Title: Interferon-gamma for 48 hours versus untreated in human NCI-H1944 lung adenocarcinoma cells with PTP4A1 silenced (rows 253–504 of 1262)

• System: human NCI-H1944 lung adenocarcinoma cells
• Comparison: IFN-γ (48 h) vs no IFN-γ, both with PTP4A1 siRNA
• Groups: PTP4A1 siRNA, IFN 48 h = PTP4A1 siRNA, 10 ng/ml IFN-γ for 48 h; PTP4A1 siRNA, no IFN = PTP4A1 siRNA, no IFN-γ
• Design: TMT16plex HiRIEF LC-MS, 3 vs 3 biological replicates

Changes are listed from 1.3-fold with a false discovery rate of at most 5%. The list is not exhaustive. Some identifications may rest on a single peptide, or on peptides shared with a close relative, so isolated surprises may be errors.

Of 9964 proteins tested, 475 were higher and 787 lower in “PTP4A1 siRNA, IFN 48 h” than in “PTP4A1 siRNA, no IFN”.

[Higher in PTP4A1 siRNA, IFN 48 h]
• FAM24B – Protein FAM24B; 1.8-fold, 3/3 agree, q=0.0005
• TNFRSF10B – Tumor necrosis factor receptor superfamily member 10B; 1.8-fold, 3/3 agree, q=1e-05
• CD47 – Leukocyte surface antigen CD47; 1.8-fold, 3/3 agree, q=2e-05
• PARP3 – Protein mono-ADP-ribosyltransferase PARP3; 1.8-fold, 3/3 agree, q=7e-06
• LRRK2 – Leucine-rich repeat serine/threonine-protein kinase 2; 1.8-fold, 3/3 agree, q=2e-05
• TMBIM6 – Bax inhibitor 1; 1.8-fold, 3/3 agree, q=6e-05
• CSF1 – Macrophage colony-stimulating factor 1; 1.8-fold, 3/3 agree, q=5e-06
• RETREG1 – Reticulophagy regulator 1; 1.8-fold, 3/3 agree, q=4e-05
• NDUFA4L2 – NADH dehydrogenase [ubiquinone] 1 alpha subcomplex subunit 4-like 2; 1.8-fold, 3/3 agree, q=0.0007
• CASP1 – Caspase-1; 1.8-fold, 3/3 agree, q=5e-06
• APOL3 – Apolipoprotein L3; 1.8-fold, 3/3 agree, q=8e-05
• MSX2 – Homeobox protein MSX-2; 1.8-fold, 3/3 agree, q=7e-06
• RSAD2 – S-adenosylmethionine-dependent nucleotide dehydratase RSAD2; 1.8-fold, 3/3 agree, q=1e-05
• EPSTI1 – Epithelial-stromal interaction protein 1; 1.8-fold, 3/3 agree, q=1e-05
• IFIH1 – Interferon-induced helicase C domain-containing protein 1; 1.8-fold, 3/3 agree, q=1e-05
• NUB1 – NEDD8 ultimate buster 1; 1.8-fold, 3/3 agree, q=6e-06
• PSME2 – Proteasome activator complex subunit 2; 1.8-fold, 3/3 agree, q=5e-06
• GABARAPL1 – Gamma-aminobutyric acid receptor-associated protein-like 1; 1.8-fold, 3/3 agree, q=3e-05
• ATF3 – Cyclic AMP-dependent transcription factor ATF-3; 1.8-fold, 3/3 agree, q=1e-05
• IFI35 – Interferon-induced 35 kDa protein; 1.8-fold, 3/3 agree, q=2e-05
• ERN1 – Serine/threonine-protein kinase/endoribonuclease IRE1; 1.8-fold, 3/3 agree, q=6e-06
• ZC3H6 – Zinc finger CCCH domain-containing protein 6; 1.8-fold, 3/3 agree, q=8e-06
• TAPBP – Tapasin; 1.8-fold, 3/3 agree, q=4e-05
• PSMB8 – Proteasome subunit beta type-8; 1.8-fold, 3/3 agree, q=4e-05
• SLC50A1 – Sugar transporter SWEET1; 1.8-fold, 3/3 agree, q=0.001
• ANKRD22 – Ankyrin repeat domain-containing protein 22; 1.8-fold, 3/3 agree, q=7e-06
• RNF149 – E3 ubiquitin-protein ligase RNF149; 1.8-fold, 3/3 agree, q=2e-05
• FOXQ1 – Forkhead box protein Q1; 1.8-fold, 3/3 agree, q=0.002
• SLC7A2 – Cationic amino acid transporter 2; 1.7-fold, 3/3 agree, q=3e-05
• IL32 – Interleukin-32; 1.7-fold, 3/3 agree, q=2e-05
• FYB1 – FYN-binding protein 1; 1.7-fold, 3/3 agree, q=6e-05
• BTC – Probetacellulin; 1.7-fold, 3/3 agree, q=5e-05
• RIGI – Antiviral innate immune response receptor RIG-I; 1.7-fold, 3/3 agree, q=6e-05
• RIOK3 – Serine/threonine-protein kinase RIO3; 1.7-fold, 3/3 agree, q=7e-06
• NBR1 – Next to BRCA1 gene 1 protein; 1.7-fold, 3/3 agree, q=7e-06
• ALDH1L2 – Mitochondrial 10-formyltetrahydrofolate dehydrogenase; 1.7-fold, 3/3 agree, q=7e-06
• H1-6 – Histone H1t; 1.7-fold, 3/3 agree, q=5e-05
• CARD16 – Caspase recruitment domain-containing protein 16; 1.7-fold, 3/3 agree, q=0.0004
• CALCOCO2 – Calcium-binding and coiled-coil domain-containing protein 2; 1.7-fold, 3/3 agree, q=3e-05
• IRS2 – Insulin receptor substrate 2; 1.7-fold, 3/3 agree, q=7e-06
• RNF19B – E3 ubiquitin-protein ligase RNF19B; 1.7-fold, 3/3 agree, q=2e-05
• OGFR – Opioid growth factor receptor; 1.7-fold, 3/3 agree, q=3e-05
• APOBEC3F – DNA dC->dU-editing enzyme APOBEC-3F; 1.7-fold, 3/3 agree, q=7e-05
• CA13 – Carbonic anhydrase 13; 1.7-fold, 3/3 agree, q=8e-06
• CIR1 – Corepressor interacting with RBPJ 1; 1.7-fold, 3/3 agree, q=2e-05
• AXL – Tyrosine-protein kinase receptor UFO; 1.7-fold, 3/3 agree, q=0.0006
• KIF24 – Kinesin-like protein KIF24; 1.7-fold, 3/3 agree, q=0.0004
• KDM7A – Lysine-specific demethylase 7A; 1.7-fold, 3/3 agree, q=7e-05
• THEMIS2 – Protein THEMIS2; 1.7-fold, 3/3 agree, q=0.0001
• TYMP – Thymidine phosphorylase; 1.7-fold, 3/3 agree, q=8e-06
• ROBO2 – Roundabout homolog 2; 1.7-fold, 3/3 agree, q=9e-05
• NT5C3A – Cytosolic 5'-nucleotidase 3A; 1.7-fold, 3/3 agree, q=9e-06
• NCOA4 – Nuclear receptor coactivator 4; 1.7-fold, 3/3 agree, q=9e-06
• SLC6A9 – Sodium- and chloride-dependent glycine transporter 1; 1.7-fold, 3/3 agree, q=9e-06
• TMEM59 – Transmembrane protein 59; 1.7-fold, 3/3 agree, q=2e-05
• KCNK5 – Potassium channel subfamily K member 5; 1.7-fold, 3/3 agree, q=0.0001
• RAB20 – Ras-related protein Rab-20; 1.7-fold, 3/3 agree, q=3e-05
• LARP6 – La-related protein 6; 1.6-fold, 3/3 agree, q=3e-05
• FYTTD1 – UAP56-interacting factor; 1.6-fold, 3/3 agree, q=3e-05
• TNC – Tenascin; 1.6-fold, 3/3 agree, q=2e-05
• ACSL5 – Long-chain-fatty-acid--CoA ligase 5; 1.6-fold, 3/3 agree, q=1e-05
• ACY3 – N-acyl-aromatic-L-amino acid amidohydrolase (carboxylate-forming); 1.6-fold, 3/3 agree, q=0.0002
• CTDSP2 – Carboxy-terminal domain RNA polymerase II polypeptide A small phosphatase 2; 1.6-fold, 3/3 agree, q=0.0006
• SLC43A1 – Large neutral amino acids transporter small subunit 3; 1.6-fold, 3/3 agree, q=1e-05
• CALCOCO1 – Calcium-binding and coiled-coil domain-containing protein 1; 1.6-fold, 3/3 agree, q=2e-05
• DGLUCY – D-glutamate cyclase, mitochondrial; 1.6-fold, 3/3 agree, q=0.0008
• SPAG4 – Sperm-associated antigen 4 protein; 1.6-fold, 3/3 agree, q=1e-05
• G0S2 – G0/G1 switch protein 2; 1.6-fold, 3/3 agree, q=0.0003
• LCA5L – Lebercilin-like protein; 1.6-fold, 3/3 agree, q=0.006
• ZEB2 – Zinc finger E-box-binding homeobox 2; 1.6-fold, 3/3 agree, q=0.0008
• SLF2 – SMC5-SMC6 complex localization factor protein 2; 1.6-fold, 3/3 agree, q=0.001
• BBC3 – BCL2 binding component 3; 1.6-fold, 3/3 agree, q=6e-05
• APOL1 – Apolipoprotein L1; 1.6-fold, 3/3 agree, q=8e-05
• DDX60L – Probable ATP-dependent RNA helicase DDX60-like; 1.6-fold, 3/3 agree, q=1e-05
• TRIM21 – E3 ubiquitin-protein ligase TRIM21; 1.6-fold, 3/3 agree, q=1e-05
• HK2 – Hexokinase-2; 1.6-fold, 3/3 agree, q=0.0005
• JDP2 – Jun dimerization protein 2; 1.6-fold, 3/3 agree, q=0.002
• USP18 – Ubl carboxyl-terminal hydrolase 18; 1.6-fold, 3/3 agree, q=7e-05
• GDPD1 – Lysophospholipase D GDPD1; 1.6-fold, 3/3 agree, q=2e-05
• RAB3IL1 – Guanine nucleotide exchange factor for Rab-3A; 1.6-fold, 3/3 agree, q=0.0004
• CASP7 – Caspase-7; 1.6-fold, 3/3 agree, q=2e-05
• NMI – N-myc-interactor; 1.6-fold, 3/3 agree, q=1e-05
• GUK1 – Guanylate kinase; 1.6-fold, 3/3 agree, q=0.0001
• ERAP1 – Endoplasmic reticulum aminopeptidase 1; 1.6-fold, 3/3 agree, q=2e-05
• JAG1 – Protein jagged-1; 1.6-fold, 3/3 agree, q=0.0001
• PLSCR4 – Phospholipid scramblase 4; 1.6-fold, 3/3 agree, q=0.001
• DNPEP – Aspartyl aminopeptidase; 1.6-fold, 3/3 agree, q=2e-05
• SLC16A4 – Monocarboxylate transporter 5; 1.6-fold, 3/3 agree, q=0.0003
• BMP3 – Bone morphogenetic protein 3; 1.6-fold, 3/3 agree, q=0.002
• CYLD – Ubiquitin carboxyl-terminal hydrolase CYLD; 1.6-fold, 3/3 agree, q=1e-05
• THNSL2 – Threonine synthase-like 2; 1.6-fold, 3/3 agree, q=0.002
• FOXO3 – Forkhead box protein O3; 1.5-fold, 3/3 agree, q=3e-05
• ZNF441 – Zinc finger protein 441; 1.5-fold, 3/3 agree, q=0.002
• APLF – Aprataxin and PNK-like factor; 1.5-fold, 3/3 agree, q=0.0001
• CMC4 – Cx9C motif-containing protein 4; 1.5-fold, 3/3 agree, q=0.0003
• GTPBP1 – GTP-binding protein 1; 1.5-fold, 3/3 agree, q=2e-05
• FTH1 – Ferritin heavy chain; 1.5-fold, 3/3 agree, q=2e-05
• SOD2 – Superoxide dismutase [Mn], mitochondrial; 1.5-fold, 3/3 agree, q=2e-05
• LIFR – Leukemia inhibitory factor receptor; 1.5-fold, 3/3 agree, q=0.0003
• MFSD12 – Major facilitator superfamily domain-containing protein 12; 1.5-fold, 3/3 agree, q=0.001
• C1R – Complement C1r subcomponent; 1.5-fold, 3/3 agree, q=0.0001
• ANGPTL1 – Angiopoietin-related protein 1; 1.5-fold, 3/3 agree, q=7e-05
• ANK2 – Ankyrin-2; 1.5-fold, 3/3 agree, q=0.0002
• SLC1A4 – Neutral amino acid transporter A; 1.5-fold, 3/3 agree, q=5e-05
• CCDC71L – Coiled-coil domain-containing protein 71L; 1.5-fold, 3/3 agree, q=5e-05
• CDKN1B – Cyclin-dependent kinase inhibitor 1B; 1.5-fold, 3/3 agree, q=6e-05
• RBMXL1 – RNA binding motif protein, X-linked-like-1; 1.5-fold, 3/3 agree, q=3e-05
• IGFBP1 – Insulin-like growth factor-binding protein 1; 1.5-fold, 3/3 agree, q=0.0003
• OAS3 – 2'-5'-oligoadenylate synthase 3; 1.5-fold, 3/3 agree, q=0.0001
• FAM117B – Protein FAM117B; 1.5-fold, 3/3 agree, q=0.0002
• BCO1 – Beta,beta-carotene 15,15'-dioxygenase; 1.5-fold, 3/3 agree, q=3e-05
• DTX3L – E3 ubiquitin-protein ligase DTX3L; 1.5-fold, 3/3 agree, q=3e-05
• TRIM38 – E3 ubiquitin-protein ligase TRIM38; 1.5-fold, 3/3 agree, q=0.0006
• DNAJC1 – DnaJ homolog subfamily C member 1; 1.5-fold, 3/3 agree, q=2e-05
• ATF6 – Cyclic AMP-dependent transcription factor ATF-6 alpha; 1.5-fold, 3/3 agree, q=6e-05
• BANK1 – B-cell scaffold protein with ankyrin repeats; 1.5-fold, 3/3 agree, q=0.0002
• IGF2R – Cation-independent mannose-6-phosphate receptor; 1.5-fold, 3/3 agree, q=3e-05
• ADCY7 – Adenylate cyclase type 7; 1.5-fold, 3/3 agree, q=4e-05
• MEGF9 – Multiple epidermal growth factor-like domains protein 9; 1.5-fold, 3/3 agree, q=0.0002
• RBL2 – Retinoblastoma-like protein 2; 1.5-fold, 3/3 agree, q=4e-05
• ODF3B – outer dense fiber of sperm tails 3B; 1.5-fold, 3/3 agree, q=0.0001
• COL6A2 – Collagen alpha-2(VI) chain; 1.5-fold, 3/3 agree, q=0.004
• RAB43 – Ras-related protein Rab-43; 1.5-fold, 3/3 agree, q=4e-05
• CLGN – Calmegin; 1.5-fold, 3/3 agree, q=3e-05
• SAMD9 – Sterile alpha motif domain-containing protein 9; 1.5-fold, 3/3 agree, q=0.0001
• TRAFD1 – TRAF-type zinc finger domain-containing protein 1; 1.5-fold, 3/3 agree, q=0.0004

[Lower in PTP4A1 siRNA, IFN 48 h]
• WEE1 – Wee1-like protein kinase; 1.8-fold, 3/3 agree, q=1e-05
• MAGED1 – Melanoma-associated antigen D1; 1.8-fold, 3/3 agree, q=6e-06
• SPP1 – Osteopontin; 1.8-fold, 3/3 agree, q=1e-05
• SPAG5 – Sperm-associated antigen 5; 1.8-fold, 3/3 agree, q=1e-05
• STYX – Serine/threonine/tyrosine-interacting protein; 1.8-fold, 3/3 agree, q=3e-05
• FILIP1 – Filamin-A-interacting protein 1; 1.8-fold, 3/3 agree, q=8e-06
• CDCA8 – Borealin; 1.8-fold, 3/3 agree, q=8e-06
• HYAL1 – Hyaluronidase-1; 1.8-fold, 3/3 agree, q=0.0005
• ANTKMT – Adenine nucleotide translocase lysine N-methyltransferase; 1.8-fold, 3/3 agree, q=0.0001
• NEK2 – Serine/threonine-protein kinase Nek2; 1.8-fold, 3/3 agree, q=0.001
• MICA – MHC class I polypeptide-related sequence A; 1.8-fold, 3/3 agree, q=0.0001
• BUB1 – Mitotic checkpoint serine/threonine-protein kinase BUB1; 1.8-fold, 3/3 agree, q=8e-06
• AREG – Amphiregulin; 1.8-fold, 3/3 agree, q=9e-05
• DNMT1 – DNA (cytosine-5)-methyltransferase 1; 1.8-fold, 3/3 agree, q=6e-06
• CCNB1 – G2/mitotic-specific cyclin-B1; 1.8-fold, 3/3 agree, q=1e-05
• SDC1 – Syndecan-1; 1.8-fold, 3/3 agree, q=2e-05
• DCDC2 – Doublecortin domain-containing protein 2; 1.8-fold, 3/3 agree, q=2e-05
• C12orf75 – chromosome 12 open reading frame 75; 1.8-fold, 3/3 agree, q=0.0009
• CCNA2 – Cyclin-A2; 1.8-fold, 3/3 agree, q=3e-05
• NAV1 – Neuron navigator 1; 1.8-fold, 3/3 agree, q=7e-06
• HMMR – Hyaluronan mediated motility receptor; 1.8-fold, 3/3 agree, q=7e-06
• MTFR2 – Mitochondrial fission regulator 2; 1.8-fold, 3/3 agree, q=5e-06
• CHAF1B – Chromatin assembly factor 1 subunit B; 1.8-fold, 3/3 agree, q=8e-06
• ID1 – DNA-binding protein inhibitor ID-1; 1.8-fold, 3/3 agree, q=9e-05
• CHAF1A – Chromatin assembly factor 1 subunit A; 1.8-fold, 3/3 agree, q=1e-05
• BRIP1 – Fanconi anemia group J protein; 1.7-fold, 3/3 agree, q=7e-06
• INSIG2 – Insulin-induced gene 2 protein; 1.7-fold, 3/3 agree, q=8e-05
• TEX30 – Testis-expressed protein 30; 1.7-fold, 3/3 agree, q=0.0008
• TIPIN – TIMELESS-interacting protein; 1.7-fold, 3/3 agree, q=1e-05
• ATAD5 – ATPase family AAA domain-containing protein 5; 1.7-fold, 3/3 agree, q=7e-06
• SGO2 – Shugoshin 2; 1.7-fold, 3/3 agree, q=2e-05
• TNFRSF12A – Tumor necrosis factor receptor superfamily member 12A; 1.7-fold, 3/3 agree, q=0.0007
• INCENP – Inner centromere protein; 1.7-fold, 3/3 agree, q=2e-05
• PRC1 – Protein regulator of cytokinesis 1; 1.7-fold, 3/3 agree, q=7e-06
• AFAP1L1 – Actin filament-associated protein 1-like 1; 1.7-fold, 3/3 agree, q=3e-05
• MNS1 – Meiosis-specific nuclear structural protein 1; 1.7-fold, 3/3 agree, q=5e-05
• DAZAP2 – DAZ-associated protein 2; 1.7-fold, 3/3 agree, q=0.003
• KIF20B – Kinesin-like protein KIF20B; 1.7-fold, 3/3 agree, q=7e-06
• ALAS1 – 5-aminolevulinate synthase, non-specific, mitochondrial; 1.7-fold, 3/3 agree, q=7e-06
• ATXN7L2 – Ataxin-7-like protein 2; 1.7-fold, 3/3 agree, q=4e-05
• SCLT1 – Sodium channel and clathrin linker 1; 1.7-fold, 3/3 agree, q=2e-05
• CASP2 – Caspase-2; 1.7-fold, 3/3 agree, q=7e-06
• TTK – Dual specificity protein kinase TTK; 1.7-fold, 3/3 agree, q=8e-06
• F3 – Tissue factor; 1.7-fold, 3/3 agree, q=2e-05
• REEP1 – Receptor expression-enhancing protein 1; 1.7-fold, 3/3 agree, q=0.002
• DAAM1 – Disheveled-associated activator of morphogenesis 1; 1.7-fold, 3/3 agree, q=9e-06
• CD320 – CD320 antigen; 1.7-fold, 3/3 agree, q=9e-06
• PLEK2 – Pleckstrin-2; 1.7-fold, 3/3 agree, q=3e-05
• ADAMTS9 – A disintegrin and metalloproteinase with thrombospondin motifs 9; 1.7-fold, 3/3 agree, q=4e-05
• ECD – Protein ecdysoneless homolog; 1.7-fold, 3/3 agree, q=5e-05
• PRR11 – Proline-rich protein 11; 1.7-fold, 3/3 agree, q=4e-05
• ORMDL2 – ORM1-like protein 2; 1.7-fold, 3/3 agree, q=0.0003
• UNG – Uracil-DNA glycosylase; 1.7-fold, 3/3 agree, q=2e-05
• CCDC138 – Coiled-coil domain-containing protein 138; 1.7-fold, 3/3 agree, q=0.001
• CDK1 – Cyclin-dependent kinase 1; 1.7-fold, 3/3 agree, q=8e-06
• SIDT2 – SID1 transmembrane family member 2; 1.7-fold, 3/3 agree, q=0.0002
• CENPH – Centromere protein H; 1.7-fold, 3/3 agree, q=2e-05
• RAB3D – Ras-related protein Rab-3D; 1.7-fold, 3/3 agree, q=8e-06
• UHRF1 – E3 ubiquitin-protein ligase UHRF1; 1.7-fold, 3/3 agree, q=3e-05
• CDK4 – Cyclin-dependent kinase 4; 1.7-fold, 3/3 agree, q=2e-05
• MYO10 – Unconventional myosin-X; 1.7-fold, 3/3 agree, q=8e-06
• GAS2L3 – GAS2-like protein 3; 1.7-fold, 3/3 agree, q=0.0002
• KIFC1 – Kinesin-like protein KIFC1; 1.7-fold, 3/3 agree, q=8e-06
• B3GALT5 – Beta-1,3-galactosyltransferase 5; 1.7-fold, 3/3 agree, q=0.0002
• HOXB7 – Homeobox protein Hox-B7; 1.7-fold, 3/3 agree, q=6e-05
• FPGS – Folylpolyglutamate synthase, mitochondrial; 1.7-fold, 3/3 agree, q=1e-05
• NECAB3 – N-terminal EF-hand calcium-binding protein 3; 1.7-fold, 3/3 agree, q=0.001
• MAP3K11 – Mitogen-activated protein kinase kinase kinase 11; 1.7-fold, 3/3 agree, q=9e-06
• LETM2 – LETM1 domain-containing protein LETM2, mitochondrial; 1.7-fold, 3/3 agree, q=8e-06
• CDC7 – Cell division cycle 7-related protein kinase; 1.7-fold, 3/3 agree, q=0.0001
• TIMP1 – Metalloproteinase inhibitor 1; 1.7-fold, 3/3 agree, q=0.0009
• SPDL1 – Protein Spindly; 1.7-fold, 3/3 agree, q=8e-06
• UNC13A – Protein unc-13 homolog A; 1.7-fold, 3/3 agree, q=0.0001
• MYO1F – Unconventional myosin-If; 1.7-fold, 3/3 agree, q=0.005
• DCLRE1A – DNA cross-link repair 1A protein; 1.7-fold, 3/3 agree, q=0.0002
• OTX1 – Homeobox protein OTX1; 1.6-fold, 3/3 agree, q=1e-05
• NOL4L – Nucleolar protein 4-like; 1.6-fold, 3/3 agree, q=3e-05
• ERN2 – Serine/threonine-protein kinase/endoribonuclease IRE2; 1.6-fold, 3/3 agree, q=4e-05
• MRFAP1 – MORF4 family-associated protein 1; 1.6-fold, 3/3 agree, q=2e-05
• TBC1D9 – TBC1 domain family member 9; 1.6-fold, 3/3 agree, q=0.001
• STARD3 – StAR-related lipid transfer protein 3; 1.6-fold, 3/3 agree, q=1e-05
• CC2D2A – Coiled-coil and C2 domain-containing protein 2A; 1.6-fold, 3/3 agree, q=6e-05
• CEP72 – Centrosomal protein of 72 kDa; 1.6-fold, 3/3 agree, q=7e-05
• SHQ1 – Protein SHQ1 homolog; 1.6-fold, 3/3 agree, q=2e-05
• CDH3 – Cadherin-3; 1.6-fold, 3/3 agree, q=0.007
• SPC25 – Kinetochore protein Spc25; 1.6-fold, 3/3 agree, q=1e-05
• NSD2 – Histone-lysine N-methyltransferase NSD2; 1.6-fold, 3/3 agree, q=7e-05
• RAB26 – Ras-related protein Rab-26; 1.6-fold, 3/3 agree, q=7e-05
• GSTA4 – Glutathione S-transferase A4; 1.6-fold, 3/3 agree, q=4e-05
• KIF22 – Kinesin-like protein KIF22; 1.6-fold, 3/3 agree, q=1e-05
• NUF2 – Kinetochore protein Nuf2; 1.6-fold, 3/3 agree, q=1e-05
• PRSS23 – Serine protease 23; 1.6-fold, 3/3 agree, q=0.0006
• CDCA2 – Cell division cycle-associated protein 2; 1.6-fold, 3/3 agree, q=2e-05
• CCDC34 – Coiled-coil domain-containing protein 34; 1.6-fold, 3/3 agree, q=0.0008
• NDC80 – Kinetochore protein NDC80 homolog; 1.6-fold, 3/3 agree, q=1e-05
• DNA2 – DNA replication ATP-dependent helicase/nuclease DNA2; 1.6-fold, 3/3 agree, q=7e-05
• CTNNAL1 – Alpha-catulin; 1.6-fold, 3/3 agree, q=3e-05
• BRCA1 – Breast cancer type 1 susceptibility protein; 1.6-fold, 3/3 agree, q=1e-05
• MLLT11 – Protein AF1q; 1.6-fold, 3/3 agree, q=4e-05
• KNSTRN – Small kinetochore-associated protein; 1.6-fold, 3/3 agree, q=3e-05
• ORC6 – Origin recognition complex subunit 6; 1.6-fold, 3/3 agree, q=1e-05
• TTF2 – Transcription termination factor 2; 1.6-fold, 3/3 agree, q=1e-05
• NKIRAS1 – NF-kappa-B inhibitor-interacting Ras-like protein 1; 1.6-fold, 3/3 agree, q=2e-05
• LIG1 – DNA ligase 1; 1.6-fold, 3/3 agree, q=1e-05
• RASEF – Ras and EF-hand domain-containing protein; 1.6-fold, 3/3 agree, q=0.0001
• CNTNAP3 – Contactin-associated protein-like 3; 1.6-fold, 3/3 agree, q=0.0003
• RAD51 – DNA repair protein RAD51 homolog 1; 1.6-fold, 3/3 agree, q=1e-05
• EHD2 – EH domain-containing protein 2; 1.6-fold, 3/3 agree, q=2e-05
• NCF2 – Neutrophil cytosol factor 2; 1.6-fold, 3/3 agree, q=0.002
• FGFRL1 – Fibroblast growth factor receptor-like 1; 1.6-fold, 3/3 agree, q=4e-05
• RHPN2 – Rhophilin-2; 1.6-fold, 3/3 agree, q=2e-05
• DUSP14 – Dual specificity protein phosphatase 14; 1.6-fold, 3/3 agree, q=4e-05
• SHCBP1 – SHC SH2 domain-binding protein 1; 1.6-fold, 3/3 agree, q=3e-05
• HSPB1 – Heat shock protein beta-1; 1.6-fold, 3/3 agree, q=5e-05
• CLRN3 – Clarin-3; 1.6-fold, 3/3 agree, q=0.001
• IVNS1ABP – Influenza virus NS1A-binding protein; 1.6-fold, 3/3 agree, q=0.0001
• GCNT2 – N-acetyllactosaminide beta-1,6-N-acetylglucosaminyl-transferase; 1.6-fold, 3/3 agree, q=1e-05
• ARHGEF26 – Rho guanine nucleotide exchange factor 26; 1.6-fold, 3/3 agree, q=0.001
• OSGIN1 – Oxidative stress-induced growth inhibitor 1; 1.6-fold, 3/3 agree, q=0.0001
• BBLN – Bublin coiled-coil protein; 1.6-fold, 3/3 agree, q=0.0001
• IQGAP3 – Ras GTPase-activating-like protein IQGAP3; 1.6-fold, 3/3 agree, q=3e-05
• SLBP – Histone RNA hairpin-binding protein; 1.6-fold, 3/3 agree, q=0.0001
• HAVCR1 – Hepatitis A virus cellular receptor 1; 1.6-fold, 3/3 agree, q=7e-05
• FAM83A – Protein FAM83A; 1.6-fold, 3/3 agree, q=2e-05
• TFEB – Transcription factor EB; 1.6-fold, 3/3 agree, q=0.0001
• PUS7L – Pseudouridylate synthase PUS7L; 1.6-fold, 3/3 agree, q=1e-05